# PGAM5 – PGAM family member 5, mitochondrial serine/threonine protein phosphatase in Macaca fascicularis

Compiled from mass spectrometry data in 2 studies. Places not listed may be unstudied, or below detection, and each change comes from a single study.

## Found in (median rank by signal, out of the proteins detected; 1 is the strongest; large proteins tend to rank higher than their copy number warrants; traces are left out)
cerebral cortex: #1600 of 5300 (1 study)
spinal cord: #2900 of 5200 (1 study)

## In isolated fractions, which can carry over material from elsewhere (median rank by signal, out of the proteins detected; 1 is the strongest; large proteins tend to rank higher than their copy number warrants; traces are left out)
cerebral cortex, synaptosomes: #1100 of 7900 (1 study)